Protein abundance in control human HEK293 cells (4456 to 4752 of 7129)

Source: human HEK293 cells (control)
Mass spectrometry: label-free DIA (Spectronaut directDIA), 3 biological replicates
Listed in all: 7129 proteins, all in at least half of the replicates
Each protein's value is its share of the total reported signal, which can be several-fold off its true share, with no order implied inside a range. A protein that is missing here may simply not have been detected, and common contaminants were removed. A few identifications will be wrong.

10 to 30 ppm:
ABCB8; ABLIM1; ABR; ACP2; ADAM15; ADGRE5; AFG2B; AGO2; AGTRAP; AKT1S1; ALDH16A1; ALG11; ALG2; ALG3; ANAPC5; ANKZF1; APOBEC3C; ARAF; ARIH2; ARL1.
ARVCF; ATF3; ATP7A; ATRN; AURKA; BCAS3; BCR; BOD1L1; BORCS6; BRAT1; C11orf68; C8orf82; C9orf78; CACTIN; CBL; CCDC144A; CCDC25; CCZ1B/CCZ1; CD44; CDC26.
CDC42EP4; CDK7; CDS1; CENPU; CHAC2; CIR1; CNOT8; CNTN1; CORO1A; CRIPT; CSNK1D; DAPK3; DCTN6; DDX31; DHPS; DHRS13; DHX57; DMAC2L; DNAH3; DNAJC17.
DPF1; DPH1; DUS3L; DYNLT1; EHBP1; ELOVL4; ELP5; ENTR1; EPDR1; ERBB2; ERCC1; ETFRF1; FAM120B; FAM89A; FBXO7; FCHO2; FITM2; FKBP7; FNBP1; FOXRED2.
FRA10AC1; FSTL1; GALNT1; GARRE1; GCAT; GCSH; GLMN; GMEB2; GNPDA1; GPAT4; GPATCH1; GPRC5A; GPRC5C; GRK2; GTF2E1; HAUS1; HAUS4; HECTD3; HGFAC; HLTF.
HMGXB4; HOMER1; HOXB9; HOXC13; HPS6; HSCB; HSP90AA4P; IGSF8; IKBKG; ING3; INO80C; INPP5B; INTS11; INTS9; ITFG1; ITPK1; KIAA1671; KIF20B; KIF21A; KLC3.
KLHL13; KNL1; KTI12; L3MBTL2; LIN9; LMO7; LRRC41; LRRC8C; MAD2L1BP; MAEA; MALSU1; MAPK14; MARCHF6; MARVELD1; MAST2; MCOLN3; MED12; MED14; MED22; MED27.
MED29; MED30; METTL16; METTL17; MFSD1; MFSD10; MICAL3; MIS12; MIS18BP1; MRS2; MT-ND1; MTERF3; MTR; MVD; MYC; MYO5A; MZT2A; NAA30; NAPRT; NBR1.
NCK2; NDUFB7; NEK7; NF2; NFKBIB; NFYA; NIBAN1; NME7; NOMO1; NR2F6; NSL1; NT5C; NUDT16; OBSL1; ODR4; OSGEPL1; PACC1; PAG1; PAM; PARD6B.
PARL; PARS2; PCYT1B; PCYT2; PDK2; PDP1; PDRG1; PDSS2; PEX10; PGM2L1; PHF20L1; PHKG2; PHLDB1; PIK3C2A; PIK3R4; PLEKHA1; PLEKHA7; PLPP6; PNMA2; PPFIBP1.
PPM1A; PRKAA2; PRKG1; PRMT7; PRNP; PRORP; PRR12; PSME4; PTK2; PTP4A2; PTPRK; PWWP3A; QRICH1; RAB27B; RABGEF1; RAP1GDS1; RETREG2; RFLNB; RHOA; RINT1.
RIOX2; RMND1; RNASEH2B; RPL36A/RPL36AL; RPL37A; RPTOR; SATB1; SDC2; SELENBP1; SETD7; SHPRH; SIRT3; SLC12A7; SLC15A4; SLC23A2; SLC35A2; SLC35B1; SLC5A3; SLC7A2; SLX4.
SMC5; SMDT1; SMG8; SMG9; SMPDL3B; SQLE; SRBD1; STARD7; STEAP2; SYNGR1; SYNM; TAF4; TATDN1; TBC1D13; TBC1D17; TBC1D23; TBC1D5; TBC1D9B; TBK1; TCEAL4.
THUMPD3; THYN1; TMEM242; TOP3A; TRAF2; TRIM26; TRIM33; TRMT5; TSC22D1; TSTD1; TTC9C; TUBGCP3; UBE2H; UBR5; UCK1; ULK3; UQCC1; USP15; USP16; USP8.
VPS36; VPS52; WASF1; WBP4; WDR83; YOD1; ZC3H8; ZCCHC7; ZDHHC17; ZFYVE16; ZFYVE21; ZNF148; ZNF24; ZNF384; ZNF512B; ZNF524; ZNF622.